== PMA-induced protein changes in human K562 cells with the SNORD91A snoRNA gene inactivated [1-262 of 788] ==

The gene for SNORD91A, a box C/D small nucleolar RNA that guides RNA 2'-O-methylation, was inactivated in K562 chronic myeloid leukemia cells. The cells were then treated with PMA or left untreated. PMA activates protein kinase C and drives K562 cells toward a megakaryocyte-like fate, with growth arrest.

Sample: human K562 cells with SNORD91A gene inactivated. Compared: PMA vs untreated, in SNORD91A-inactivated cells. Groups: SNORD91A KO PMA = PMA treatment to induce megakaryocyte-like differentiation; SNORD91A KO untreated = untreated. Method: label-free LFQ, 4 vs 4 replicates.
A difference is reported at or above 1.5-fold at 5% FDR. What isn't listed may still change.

Of 3999 proteins tested, 428 were higher and 360 lower in “SNORD91A KO PMA” than in “SNORD91A KO untreated”.

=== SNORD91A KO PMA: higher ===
• CD44 – CD44 antigen [P16070] | 30×, 4/4 agree
• ARG2 – Arginase-2, mitochondrial [P78540] | 21×, 4/4 agree
• ARHGAP25 – Rho GTPase-activating protein 25 [P42331] | 8.1×, 4/4 agree
• NIPSNAP3A – Protein NipSnap homolog 3A [Q9UFN0] | 6.3×, 4/4 agree
• ALDH1L2 – Mitochondrial 10-formyltetrahydrofolate dehydrogenase [Q3SY69] | 6.2×, 4/4 agree
• NES – Nestin [P48681] | 5.8×, 4/4 agree
• ACSM3 – Acyl-coenzyme A synthetase ACSM3, mitochondrial [Q53FZ2] | 5.7×, 4/4 agree
• TIMP1 – Metalloproteinase inhibitor 1 [P01033] | 5.4×, 4/4 agree
• SPTAN1 – Spectrin alpha chain, non-erythrocytic 1 [Q13813] | 5.4×, 4/4 agree
• VIM – Vimentin [P08670] | 5.3×, 4/4 agree
• KRT8 – Keratin, type II cytoskeletal 8 [P05787] | 4.9×, 4/4 agree
• ITGA2B – Integrin alpha-IIb [P08514] | 4.8×, 4/4 agree
• KRT19 – Keratin, type I cytoskeletal 19 [P08727] | 4.4×, 4/4 agree
• ATP5MC1/ATP5MC2/ATP5MC3 – ATP synthase F(0) complex subunit C1, mitochondrial [P05496] | 4.1×, 3/3 agree
• FN1 – Fibronectin [P02751] | 4.1×, 4/4 agree
• PRKCA – Protein kinase C alpha type [P17252] | 4.1×, 4/4 agree
• CHD2 – Chromodomain-helicase-DNA-binding protein 2 [O14647] | 4.1×, 4/4 agree
• S100P – Protein S100-P [P25815] | 4×, 4/4 agree
• PROS1 – Vitamin K-dependent protein S [P07225] | 4×, 4/4 agree
• ASAH1 – Acid ceramidase [Q13510] | 4×, 4/4 agree
• KRT18 – Keratin, type I cytoskeletal 18 [P05783] | 3.8×, 4/4 agree
• SH3BGR – SH3 domain-binding glutamic acid-rich protein [P55822] | 3.7×, 4/4 agree
• GSN – Gelsolin [P06396] | 3.7×, 4/4 agree
• CAPG – Macrophage-capping protein [P40121] | 3.6×, 4/4 agree
• TPP1 – Tripeptidyl-peptidase 1 [O14773] | 3.6×, 4/4 agree
• CTSL – Procathepsin L [P07711] | 3.5×, 4/4 agree
• RNASET2 – Ribonuclease T2 [O00584] | 3.4×, 4/4 agree
• ANXA4 – Annexin A4 [P09525] | 3.4×, 4/4 agree
• ACAD10 – Acyl-CoA dehydrogenase family member 10 [Q6JQN1] | 3.3×, 4/4 agree
• DDAH2 – Putative hydrolase DDAH2 [O95865] | 3.3×, 4/4 agree
• TANGO2 – Transport and Golgi organization protein 2 homolog [Q6ICL3] | 3.3×, 4/4 agree
• FADS3 – Fatty acid desaturase 3 [Q9Y5Q0] | 3.1×, 4/4 agree
• ACADS – Short-chain specific acyl-CoA dehydrogenase, mitochondrial [P16219] | 3.1×, 4/4 agree
• KIAA0513 – Uncharacterized protein KIAA0513 [O60268] | 3.1×, 4/4 agree
• CTSB – Cathepsin B [P07858] | 3.1×, 4/4 agree
• DHTKD1 – 2-oxoadipate dehydrogenase complex component E1 [Q96HY7] | 3.1×, 4/4 agree
• HRC – Sarcoplasmic reticulum histidine-rich calcium-binding protein [P23327] | 3.1×, 4/4 agree
• FAM210B – Protein FAM210B, mitochondrial [Q96KR6] | 3×, 4/4 agree
• MECP2 – Methyl-CpG-binding protein 2 [P51608] | 2.9×, 4/4 agree
• TXNRD2 – Thioredoxin reductase 2, mitochondrial [Q9NNW7] | 2.9×, 4/4 agree
• CTSZ – Cathepsin Z [Q9UBR2] | 2.9×, 4/4 agree
• ANXA3 – Annexin A3 [P12429] | 2.9×, 4/4 agree
• SLC39A7 – Zinc transporter SLC39A7 [Q92504] | 2.8×, 4/4 agree
• HMGCL – Hydroxymethylglutaryl-CoA lyase, mitochondrial [P35914] | 2.8×, 4/4 agree
• CNST – Consortin [Q6PJW8] | 2.8×, 4/4 agree
• CPOX – Oxygen-dependent coproporphyrinogen-III oxidase, mitochondrial [P36551] | 2.8×, 4/4 agree
• LMNA – Prelamin-A/C [P02545] | 2.8×, 4/4 agree
• TJP2 – Tight junction protein 2 [Q9UDY2] | 2.8×, 4/4 agree
• RDH10 – Retinol dehydrogenase 10 [Q8IZV5] | 2.7×, 4/4 agree
• MFGE8 – Lactadherin [Q08431] | 2.7×, 4/4 agree
• TSPO – Translocator protein [P30536] | 2.6×, 4/4 agree
• ALDH6A1 – Methylmalonate-semialdehyde/malonate-semialdehyde dehydrogenase [acylating], mitochondrial [Q02252] | 2.6×, 4/4 agree
• PDK1 – [Pyruvate dehydrogenase (acetyl-transferring)] kinase isozyme 1, mitochondrial [Q15118] | 2.6×, 4/4 agree
• ACADVL – Very long-chain specific acyl-CoA dehydrogenase, mitochondrial [P49748] | 2.6×, 4/4 agree
• SERPINB9 – Serpin B9 [P50453] | 2.6×, 4/4 agree
• DHRS2 – Dehydrogenase/reductase SDR family member 2, mitochondrial [Q13268] | 2.6×, 4/4 agree
• PI4K2A – Phosphatidylinositol 4-kinase type 2-alpha [Q9BTU6] | 2.6×, 4/4 agree
• IDH2 – Isocitrate dehydrogenase [NADP], mitochondrial [P48735] | 2.6×, 4/4 agree
• SEC23A – Protein transport protein Sec23A [Q15436] | 2.5×, 4/4 agree
• GNS – N-acetylglucosamine-6-sulfatase [P15586] | 2.5×, 4/4 agree
• APOBR – Apolipoprotein B receptor [Q0VD83] | 2.5×, 4/4 agree
• SNCG – Gamma-synuclein [O76070] | 2.5×, 4/4 agree
• TPM4 – Tropomyosin alpha-4 chain [P67936] | 2.5×, 4/4 agree
• MAN2B1 – Lysosomal alpha-mannosidase [O00754] | 2.5×, 4/4 agree
• MECR – Enoyl-[acyl-carrier-protein] reductase, mitochondrial [Q9BV79] | 2.5×, 4/4 agree
• ATP2A3 – Sarcoplasmic/endoplasmic reticulum calcium ATPase 3 [Q93084] | 2.5×, 4/4 agree
• HAGH – Hydroxyacylglutathione hydrolase, mitochondrial [Q16775] | 2.5×, 4/4 agree
• HCLS1 – Hematopoietic lineage cell-specific protein [P14317] | 2.4×, 4/4 agree
• TMEM263 – Transmembrane protein 263 [Q8WUH6] | 2.4×, 4/4 agree
• SLC2A3/SLC2A14 – Solute carrier family 2, facilitated glucose transporter member 3 [P11169] | 2.4×, 4/4 agree
• SLC2A1 – Solute carrier family 2, facilitated glucose transporter member 1 [P11166] | 2.4×, 4/4 agree
• SPNS1 – Protein spinster homolog 1 [Q9H2V7] | 2.4×, 4/4 agree
• HPCAL1/HPCA – Hippocalcin-like protein 1 [P37235] | 2.4×, 4/4 agree
• SEL1L – Protein sel-1 homolog 1 [Q9UBV2] | 2.4×, 4/4 agree
• SDSL – Serine dehydratase-like [Q96GA7] | 2.4×, 4/4 agree
• SEC24D – Protein transport protein Sec24D [O94855] | 2.4×, 4/4 agree
• UQCRQ – Cytochrome b-c1 complex subunit 8 [O14949] | 2.3×, 4/4 agree
• CTH – Cystathionine gamma-lyase [P32929] | 2.3×, 4/4 agree
• PRDX5 – Peroxiredoxin-5, mitochondrial [P30044] | 2.3×, 4/4 agree
• PXN – Paxillin [P49023] | 2.3×, 4/4 agree
• ACSL1 – Long-chain-fatty-acid--CoA ligase 1 [P33121] | 2.3×, 4/4 agree
• MYO1D – Unconventional myosin-Id [O94832] | 2.3×, 4/4 agree
• SDHC – Succinate dehydrogenase cytochrome b560 subunit, mitochondrial [Q99643] | 2.3×, 4/4 agree
• NDRG2 – Protein NDRG2 [Q9UN36] | 2.3×, 4/4 agree
• CCS – Copper chaperone for superoxide dismutase [O14618] | 2.3×, 4/4 agree
• M0QYT0 – RRM domain-containing protein | 2.2×, 4/4 agree
• NDUFA11 – NADH dehydrogenase [ubiquinone] 1 alpha subcomplex subunit 11 [Q86Y39] | 2.2×, 4/4 agree
• DECR1 – 2,4-dienoyl-CoA reductase [(3E)-enoyl-CoA-producing], mitochondrial [Q16698] | 2.2×, 4/4 agree
• GPD2 – Glycerol-3-phosphate dehydrogenase, mitochondrial [P43304] | 2.2×, 4/4 agree
• LGALS1 – Galectin-1 [P09382] | 2.2×, 4/4 agree
• SH3BGRL – Adapter SH3BGRL [O75368] | 2.2×, 4/4 agree
• GLB1 – Beta-galactosidase [P16278] | 2.2×, 4/4 agree
• ACSF3 – Malonate--CoA ligase ACSF3, mitochondrial [Q4G176] | 2.2×, 4/4 agree
• MAGED2 – Melanoma-associated antigen D2 [Q9UNF1] | 2.1×, 4/4 agree
• YPEL5 – Protein yippee-like 5 [P62699] | 2.1×, 4/4 agree
• PPA2 – Inorganic pyrophosphatase 2, mitochondrial [Q9H2U2] | 2.1×, 4/4 agree
• MBOAT7 – Membrane-bound acylglycerophosphatidylinositol O-acyltransferase MBOAT7 [Q96N66] | 2.1×, 4/4 agree
• ENDOD1 – Endonuclease domain-containing 1 protein [O94919] | 2.1×, 4/4 agree
• HMGN4 – High mobility group nucleosome-binding domain-containing protein 4 [O00479] | 2.1×, 4/4 agree
• MYH14 – Myosin-14 [Q7Z406] | 2.1×, 4/4 agree
• ASPH – Aspartyl/asparaginyl beta-hydroxylase [Q12797] | 2.1×, 4/4 agree
• NUCKS1 – Nuclear ubiquitous casein and cyclin-dependent kinase substrate 1 [Q9H1E3] | 2.1×, 4/4 agree
• SMIM1 – Small integral membrane protein 1 [B2RUZ4] | 2.1×, 3/3 agree
• SDHA – Succinate dehydrogenase [ubiquinone] flavoprotein subunit, mitochondrial [P31040] | 2.1×, 4/4 agree
• ARAP3 – Arf-GAP with Rho-GAP domain, ANK repeat and PH domain-containing protein 3 [Q8WWN8] | 2.1×, 4/4 agree
• MICAL2 – [F-actin]-monooxygenase MICAL2 [O94851] | 2.1×, 4/4 agree

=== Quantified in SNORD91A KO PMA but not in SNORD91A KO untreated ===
• GLRX5 – Glutaredoxin-related protein 5, mitochondrial [Q86SX6] | 4/4 replicates
• MT1X/MT2A/MT1G/… – Metallothionein-1X [P80297] | 4/4 replicates
• RASA1 – Ras GTPase-activating protein 1 [P20936] | 4/4 replicates
• SARG – Specifically androgen-regulated gene protein [Q9BW04] | 4/4 replicates
• PTGS1 – Prostaglandin G/H synthase 1 [P23219] | 4/4 replicates
• DOK3 – Docking protein 3 [Q7L591] | 4/4 replicates
• PIEZO1 – Piezo-type mechanosensitive ion channel component 1 [Q92508] | 4/4 replicates
• LRRC4B – Leucine-rich repeat-containing protein 4B [Q9NT99] | 4/4 replicates
• GPAT3 – Glycerol-3-phosphate acyltransferase 3 [Q53EU6] | 4/4 replicates
• SNCA – Alpha-synuclein [P37840] | 4/4 replicates
• CCND3 – G1/S-specific cyclin-D3 [P30281] | 4/4 replicates
• ADAMTSL4 – ADAMTS-like protein 4 [Q6UY14] | 4/4 replicates
• COQ5 – 2-methoxy-6-polyprenyl-1,4-benzoquinol methylase, mitochondrial [Q5HYK3] | 4/4 replicates
• ARMCX3 – Armadillo repeat-containing X-linked protein 3 [Q9UH62] | 4/4 replicates
• VWA5A – von Willebrand factor A domain-containing protein 5A [O00534] | 4/4 replicates
• CDKN1C – Cyclin-dependent kinase inhibitor 1C [P49918] | 4/4 replicates
• UBE2F – NEDD8-conjugating enzyme UBE2F [Q969M7] | 4/4 replicates
• SNTA1 – Alpha-1-syntrophin [Q13424] | 4/4 replicates
• NDUFB4 – NADH dehydrogenase [ubiquinone] 1 beta subcomplex subunit 4 [O95168] | 4/4 replicates
• RB1CC1 – RB1-inducible coiled-coil protein 1 [Q8TDY2] | 4/4 replicates
• ITGB1BP2 – Integrin beta-1-binding protein 2 [Q9UKP3] | 4/4 replicates
• CUL7 – Cullin-7 [Q14999] | 4/4 replicates
• PLIN2 – Perilipin-2 [Q99541] | 4/4 replicates
• AFF4 – AF4/FMR2 family member 4 [Q9UHB7] | 4/4 replicates
• CIAO3 – Cytosolic iron-sulfur assembly component 3 [Q9H6Q4] | 4/4 replicates
• VPS13A – Intermembrane lipid transfer protein VPS13A [Q96RL7] | 4/4 replicates
• RAB27B – Ras-related protein Rab-27B [O00194] | 4/4 replicates

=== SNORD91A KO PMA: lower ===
• TACC3 – Transforming acidic coiled-coil-containing protein 3 [Q9Y6A5] | 13×, 3/3 agree
• KIF11 – Kinesin-like protein KIF11 [P52732] | 9.9×, 4/4 agree
• GLUL – Glutamine synthetase [P15104] | 5.2×, 4/4 agree
• PLK1 – Serine/threonine-protein kinase PLK1 [P53350] | 5.2×, 2/2 agree
• PBK – Lymphokine-activated killer T-cell-originated protein kinase [Q96KB5] | 4.9×, 4/4 agree
• KPNA2 – Importin subunit alpha-1 [P52292] | 4.9×, 4/4 agree
• SPAG5 – Sperm-associated antigen 5 [Q96R06] | 3.8×, 4/4 agree
• NOB1 – RNA-binding protein NOB1 [Q9ULX3] | 3.7×, 4/4 agree
• CCNB1 – G2/mitotic-specific cyclin-B1 [P14635] | 3.6×, 4/4 agree
• NCAPD3 – Condensin-2 complex subunit D3 [P42695] | 3.3×, 4/4 agree
• DLGAP5 – Disks large-associated protein 5 [Q15398] | 3.3×, 3/3 agree
• KIF4A – Chromosome-associated kinesin KIF4A [O95239] | 3.2×, 4/4 agree
• SLC38A5 – Sodium-coupled neutral amino acid transporter 5 [Q8WUX1] | 3.1×, 3/3 agree
• KIF2C – Kinesin-like protein KIF2C [Q99661] | 3.1×, 4/4 agree
• SPC24 – Kinetochore protein Spc24 [Q8NBT2] | 3×, 2/2 agree
• KIF14 – Kinesin-like protein KIF14 [Q15058] | 3×, 3/3 agree
• PRIM2 – DNA primase large subunit [P49643] | 2.9×, 4/4 agree
• PNO1 – RNA-binding protein PNO1 [Q9NRX1] | 2.9×, 4/4 agree
• NDC80 – Kinetochore protein NDC80 homolog [O14777] | 2.9×, 4/4 agree
• KEAP1 – Kelch-like ECH-associated protein 1 [Q14145] | 2.9×, 4/4 agree
• HMGCS1 – Hydroxymethylglutaryl-CoA synthase, cytoplasmic [Q01581] | 2.9×, 4/4 agree
• CDK1 – Cyclin-dependent kinase 1 [P06493] | 2.9×, 4/4 agree
• TOP2A – DNA topoisomerase 2-alpha [P11388] | 2.9×, 4/4 agree
• RIOK2 – Serine/threonine-protein kinase RIO2 [Q9BVS4] | 2.8×, 4/4 agree
• TXNDC9 – Thioredoxin domain-containing protein 9 [O14530] | 2.8×, 4/4 agree
• FDFT1 – Squalene synthase [P37268] | 2.8×, 4/4 agree
• RIF1 – Telomere-associated protein RIF1 [Q5UIP0] | 2.8×, 4/4 agree
• FANCI – Fanconi anemia group I protein [Q9NVI1] | 2.8×, 4/4 agree
• POLA2 – DNA polymerase alpha subunit B [Q14181] | 2.8×, 4/4 agree
• MKI67 – Proliferation marker protein Ki-67 [P46013] | 2.7×, 4/4 agree
• GEMIN5 – Gem-associated protein 5 [Q8TEQ6] | 2.7×, 4/4 agree
• TK1 – Thymidine kinase, cytosolic [P04183] | 2.6×, 4/4 agree
• TYMS – Thymidylate synthase [P04818] | 2.6×, 4/4 agree
• THADA – tRNA (32-2'-O)-methyltransferase regulator THADA [Q6YHU6] | 2.6×, 4/4 agree
• DHCR24 – Delta(24)-sterol reductase [Q15392] | 2.6×, 4/4 agree
• RACGAP1 – Rac GTPase-activating protein 1 [Q9H0H5] | 2.6×, 4/4 agree
• CHML – Rab proteins geranylgeranyltransferase component A 2 [P26374] | 2.6×, 4/4 agree
• LTV1 – Protein LTV1 homolog [Q96GA3] | 2.5×, 4/4 agree
• KIF23 – Kinesin-like protein KIF23 [Q02241] | 2.5×, 4/4 agree
• PRIM1 – DNA primase small subunit [P49642] | 2.5×, 4/4 agree
• BYSL – Bystin [Q13895] | 2.5×, 4/4 agree
• ACACA – Acetyl-CoA carboxylase 1 [Q13085] | 2.5×, 4/4 agree
• TXNIP – Thioredoxin-interacting protein [Q9H3M7] | 2.4×, 2/2 agree
• FASN – Fatty acid synthase [P49327] | 2.4×, 4/4 agree
• ZWILCH – Protein zwilch homolog [Q9H900] | 2.4×, 4/4 agree
• LSR – Lipolysis-stimulated lipoprotein receptor [Q86X29] | 2.4×, 2/2 agree
• CLPTM1 – Putative lipid scramblase CLPTM1 [O96005] | 2.4×, 4/4 agree
• CKAP2 – Cytoskeleton-associated protein 2 [Q8WWK9] | 2.4×, 3/3 agree
• POLE – DNA polymerase epsilon catalytic subunit A [Q07864] | 2.4×, 4/4 agree
• UBAP2 – Ubiquitin-associated protein 2 [Q5T6F2] | 2.3×, 4/4 agree
• KIF22 – Kinesin-like protein KIF22 [Q14807] | 2.3×, 4/4 agree
• RRM1 – Ribonucleoside-diphosphate reductase large subunit [P23921] | 2.3×, 4/4 agree
• KIN – DNA/RNA-binding protein KIN17 [O60870] | 2.3×, 3/3 agree
• KNTC1 – Kinetochore-associated protein 1 [P50748] | 2.3×, 4/4 agree
• SOAT1 – Sterol O-acyltransferase 1 [P35610] | 2.3×, 4/4 agree
• DCTPP1 – dCTP pyrophosphatase 1 [Q9H773] | 2.3×, 4/4 agree
• DHFR – Dihydrofolate reductase [P00374] | 2.3×, 4/4 agree
• CDC45 – Cell division control protein 45 homolog [O75419] | 2.2×, 4/4 agree
• TPX2 – Targeting protein for Xklp2 [Q9ULW0] | 2.2×, 4/4 agree
• TFRC – Transferrin receptor protein 1 [P02786] | 2.2×, 4/4 agree
• RRM2 – Ribonucleoside-diphosphate reductase subunit M2 [P31350] | 2.2×, 4/4 agree
• CHAF1A – Chromatin assembly factor 1 subunit A [Q13111] | 2.2×, 4/4 agree
• BRAT1 – Integrator complex assembly factor BRAT1 [Q6PJG6] | 2.2×, 4/4 agree
• NCAPG – Condensin complex subunit 3 [Q9BPX3] | 2.2×, 4/4 agree
• PPP2R1B – Serine/threonine-protein phosphatase 2A 65 kDa regulatory subunit A beta isoform [P30154] | 2.2×, 4/4 agree
• RIOK1 – Serine/threonine-protein kinase RIO1 [Q9BRS2] | 2.2×, 4/4 agree
• CHAF1B – Chromatin assembly factor 1 subunit B [Q13112] | 2.2×, 4/4 agree
• DENND4A – C-myc promoter-binding protein [Q7Z401] | 2.2×, 2/2 agree
• MAD2L1 – Mitotic spindle assembly checkpoint protein MAD2A [Q13257] | 2.2×, 4/4 agree
• CLUH – Clustered mitochondria protein homolog [A0A494C0R8] | 2.1×, 4/4 agree
• CA1 – Carbonic anhydrase 1 [P00915] | 2.1×, 4/4 agree
• ADSS2 – Adenylosuccinate synthetase isozyme 2 [P30520] | 2.1×, 4/4 agree
• STUB1 – E3 ubiquitin-protein ligase CHIP [Q9UNE7] | 2.1×, 4/4 agree
• ELAC2 – Zinc phosphodiesterase ELAC protein 2 [Q9BQ52] | 2.1×, 4/4 agree
• PSME3 – Proteasome activator complex subunit 3 [P61289] | 2.1×, 4/4 agree
• TMX2 – Thioredoxin-related transmembrane protein 2 [Q9Y320] | 2.1×, 4/4 agree
• DHX37 – Probable ATP-dependent RNA helicase DHX37 [Q8IY37] | 2.1×, 4/4 agree
• LIG1 – DNA ligase 1 [P18858] | 2.1×, 4/4 agree
• YBX3 – Y-box-binding protein 3 [P16989] | 2.1×, 4/4 agree
• DDX20 – Probable ATP-dependent RNA helicase DDX20 [Q9UHI6] | 2.1×, 4/4 agree
• UAP1 – UDP-N-acetylhexosamine pyrophosphorylase [Q16222] | 2.1×, 4/4 agree
• RBM3 – RNA-binding protein 3 [P98179] | 2.1×, 4/4 agree
• PLCD1 – 1-phosphatidylinositol 4,5-bisphosphate phosphodiesterase delta-1 [P51178] | 2.1×, 4/4 agree
• CSDE1 – Cold shock domain-containing protein E1 [O75534] | 2.1×, 4/4 agree
• DUT – Deoxyuridine 5'-triphosphate nucleotidohydrolase, mitochondrial [P33316] | 2.1×, 4/4 agree
• GEMIN4 – Gem-associated protein 4 [P57678] | 2×, 4/4 agree
• SMARCAD1 – SWI/SNF-related matrix-associated actin-dependent regulator of chromatin subfamily A containing DEAD/H box 1 [Q9H4L7] | 2×, 4/4 agree
• DIMT1 – Dimethyladenosine transferase [Q9UNQ2] | 2×, 4/4 agree
• JPT1 – Jupiter microtubule associated homolog 1 [Q9UK76] | 2×, 4/4 agree
• NHERF1 – Na(+)/H(+) exchange regulatory cofactor NHE-RF1 [O14745] | 2×, 4/4 agree
• UCK2 – Uridine-cytidine kinase 2 [Q9BZX2] | 2×, 4/4 agree
• CAPRIN1 – Caprin-1 [Q14444] | 2×, 4/4 agree
• NCAPD2 – Condensin complex subunit 1 [Q15021] | 2×, 4/4 agree
• PKLR – Pyruvate kinase PKLR [P30613] | 2×, 4/4 agree
• TTC4 – Tetratricopeptide repeat protein 4 [O95801] | 2×, 4/4 agree
• ANKRD17 – Ankyrin repeat domain-containing protein 17 [O75179] | 2×, 2/2 agree
• TFB1M – Dimethyladenosine transferase 1, mitochondrial [Q8WVM0] | 2×, 4/4 agree
• ORC5 – Origin recognition complex subunit 5 [O43913] | 2×, 3/3 agree
• NLRP2 – NACHT, LRR and PYD domains-containing protein 2 [Q9NX02] | 2×, 4/4 agree
• SPTA1 – Spectrin alpha chain, erythrocytic 1 [P02549] | 2×, 4/4 agree
• TUT1 – Speckle targeted PIP5K1A-regulated poly(A) polymerase [Q9H6E5] | 2×, 4/4 agree
• IPO4 – Importin-4 [Q8TEX9] | 2×, 4/4 agree
• GRWD1 – Glutamate-rich WD repeat-containing protein 1 [Q9BQ67] | 2×, 4/4 agree
• HGH1 – Protein HGH1 homolog [Q9BTY7] | 2×, 3/3 agree
• NSUN6 – tRNA (cytosine(72)-C(5))-methyltransferase NSUN6 [Q8TEA1] | 1.9×, 4/4 agree
• CBFA2T3 – Protein CBFA2T3 [O75081] | 1.9×, 3/3 agree

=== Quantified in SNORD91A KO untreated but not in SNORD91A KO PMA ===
• SKA3 – Spindle and kinetochore-associated protein 3 [Q8IX90] | 4/4 replicates
• UBE2S – Ubiquitin-conjugating enzyme E2 S [Q16763] | 4/4 replicates
• KDM2A – Lysine-specific demethylase 2A [Q9Y2K7] | 4/4 replicates
• QTRT2 – Queuine tRNA-ribosyltransferase accessory subunit 2 [Q9H974] | 4/4 replicates
• SCARB1 – Scavenger receptor class B member 1 [Q8WTV0] | 4/4 replicates
• HMMR – Hyaluronan mediated motility receptor [O75330] | 4/4 replicates
• SLC19A1 – Reduced folate transporter [P41440] | 4/4 replicates
• FAR1 – Fatty acyl-CoA reductase 1 [Q8WVX9] | 4/4 replicates
• NUF2 – Kinetochore protein Nuf2 [Q9BZD4] | 4/4 replicates
• POLE2 – DNA polymerase epsilon subunit 2 [P56282] | 4/4 replicates
• ANLN – Anillin [Q9NQW6] | 4/4 replicates
• BUB1B – Mitotic checkpoint serine/threonine-protein kinase BUB1 beta [O60566] | 4/4 replicates
• HAUS5 – HAUS augmin-like complex subunit 5 [O94927] | 4/4 replicates
• SLC25A17 – Peroxisomal membrane protein PMP34 [O43808] | 4/4 replicates
• TTK – Dual specificity protein kinase TTK [P33981] | 4/4 replicates
• MACO1 – Macoilin [Q8N5G2] | 4/4 replicates
• KNL1 – Outer kinetochore KNL1 complex subunit KNL1 [Q8NG31] | 4/4 replicates
• USP22/USP27X – Ubiquitin carboxyl-terminal hydrolase 22 [Q9UPT9] | 4/4 replicates
• ZHX1 – Zinc fingers and homeoboxes protein 1 [Q9UKY1] | 4/4 replicates
• FAM83D – Protein FAM83D [Q9H4H8] | 4/4 replicates
• TOPBP1 – DNA topoisomerase 2-binding protein 1 [Q92547] | 4/4 replicates
• RC3H1 – Roquin-1 [Q5TC82] | 4/4 replicates
• NTHL1 – Endonuclease III-like protein 1 [P78549] | 4/4 replicates

Integrin alpha-IIb (CD41), a defining megakaryocyte marker, rose along with CD44, fibronectin, TIMP1, vimentin and keratins. Prostaglandin G/H synthase 1 and metallothioneins were detected only with PMA. Cell-cycle proteins including cyclin B1, CDK1, PLK1, KIF11 and topoisomerase 2-alpha fell, reflecting the arrest of proliferation that accompanies this differentiation.